**aldB Aldehyde dehydrogenase B in Escherichia coli**

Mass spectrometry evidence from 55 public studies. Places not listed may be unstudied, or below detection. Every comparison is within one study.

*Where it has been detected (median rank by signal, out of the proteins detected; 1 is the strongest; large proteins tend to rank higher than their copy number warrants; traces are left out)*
- cultured cells (Escherichia coli with Piromyces finnis) | no. 140 of 1600 (1 study)
- cultured cells (Escherichia coli with Escherichia phage hildybeyeler) | no. 180 of 2400 (1 study)
- biofilm | no. 230 of 2100 (2 studies, 42 to 420)
- adhered cells | no. 280 of 1000 (1 study)
- cultured cells | no. 530 of 1900 (40 studies, middle half 240 to 850)
- cultured cells (Escherichia coli with Escherichia virus T7) | no. 1400 of 2700 (1 study)

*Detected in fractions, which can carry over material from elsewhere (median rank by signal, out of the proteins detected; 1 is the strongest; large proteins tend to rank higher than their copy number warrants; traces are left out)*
- cultured cells, soluble high molecular weight fraction | no. 100 of 1800 (1 study)
- colony biofilm, outer membrane and extracellular matrix | no. 79 of 610 (1 study)

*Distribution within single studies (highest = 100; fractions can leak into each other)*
- fractions of cultured cells: membrane vesicles 100, membrane vesicles, gradient fraction 8 99, membrane vesicles, gradient fraction 10 97, membrane vesicles, gradient fraction 11 81, down to membrane vesicles, gradient fraction 3 47

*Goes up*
- nanopillar surface NW-850-5 vs smooth titanium control surface [Escherichia coli K12 cells recovered from titanium discs after 24 h]: 1.7x (n=3)
- rpoB H526Y mutant vs wild type [Escherichia coli MG1655 cultures grown to mid-log phase]: 2.2x (n=3)
- 40S particles vs 50S particles, both in rneΔMTS strain [40S particles from sucrose gradients of Escherichia coli K-12 cells vs 50S ribosomal particles from sucrose gradients of Escherichia coli K-12 cells]: quantified only in 40S mutant (n=4)
- early stationary phase vs exponential phase [Escherichia coli K-12 DH5α cells grown in M9LB medium]: 2.1x (n=3)
- tolC ybjP double deletion vs wild type, exponential phase [Escherichia coli BW25113 cells grown in Mueller Hinton broth, exponential phase]: 1.8x (n=3)
- tolC ybjP double deletion vs wild type, stationary phase [Escherichia coli BW25113 cells grown in Mueller Hinton broth, stationary phase]: 2.4x (n=3)

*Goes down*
- periplasmic hGH production (DsbA signal peptide) vs empty vector [Escherichia coli W3110 Δrha cells carrying a rhamnose-inducible expression vector, grown in LB]: 2.2x (n=3)
- periplasmic hGH production (Hbp signal peptide) vs empty vector [Escherichia coli W3110 Δrha cells carrying a rhamnose-inducible expression vector, grown in LB]: 4.4x (n=3)
- periplasmic hGH production (OmpA signal peptide) vs empty vector [Escherichia coli W3110 Δrha cells carrying a rhamnose-inducible expression vector, grown in LB]: 3x (n=3)
- aerobic vs anaerobic growth, wild type [Escherichia coli K-12 MG1655 cells grown in MOPS glucose minimal medium]: 3.3x (n=3)
- 90 min outgrowth vs stationary phase (0 min) [Escherichia coli K-12 cells growing in LB]: 8.2x (n=2)
- miaA deletion vs wild type [extraintestinal pathogenic Escherichia coli strain UTI89 grown in LB to mid-log phase]: quantified only in wild type (n=3)
- hfq deletion vs wild type [Escherichia coli K-12 MG1655 cells grown in Gutnick minimal medium and nitrogen-starved for 24 h]: 2x (n=3)
- nitroxoline-resistant mutant M1 vs wild type [Escherichia coli ATCC 25922 grown to early stationary phase in Mueller-Hinton broth]: 2.2x (n=4)
- nitroxoline-resistant mutant M7 vs wild type [Escherichia coli ATCC 25922 grown to early stationary phase in Mueller-Hinton broth]: 2.1x (n=4)
- lon E240K suppressor vs rnpA49 parent, both at 30 C [Escherichia coli K-12 MG1655 cultures]: 1.4x (n=2)
- lon E240K suppressor vs rnpA49 parent, both at 40 C [Escherichia coli K-12 MG1655 cultures]: 1.5x (n=2)
- corramycin (0.125x MIC) vs DMSO [Escherichia coli ATCC 25922 cells grown in LB to early stationary phase]: quantified only in DMSO control (n=4)
- evolved K4Me2 vs K4e parental strain, during mevalonate production [engineered formatotrophic Escherichia coli K4 strains carrying the mevalonate pathway plasmid]: 1.8x (n=4)
- K4M* strain vs K4e parental strain [engineered formatotrophic Escherichia coli K4 strains]: 2.6x (n=3)
- evolved K4Me2 vs K4e parental strain [engineered formatotrophic Escherichia coli K4 strains]: 2.7x (n=3)

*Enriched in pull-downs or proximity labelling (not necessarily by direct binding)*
- XP probe pull-down vs DMSO without probe [avidin pull-downs from Escherichia coli K12 cells]: 2.1x (n=4)
- Resc4 pull-down vs column without bait [soluble lysate of Escherichia coli on Ni-NTA columns]: quantified only in Resc4 bait (n=2)

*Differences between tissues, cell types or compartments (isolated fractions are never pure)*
- Tris/Triton X-100-soluble fraction vs Tris-soluble fraction [Escherichia coli K-12 MG1655 cells grown in LB to early stationary phase]: quantified only in Tris-soluble (n=3)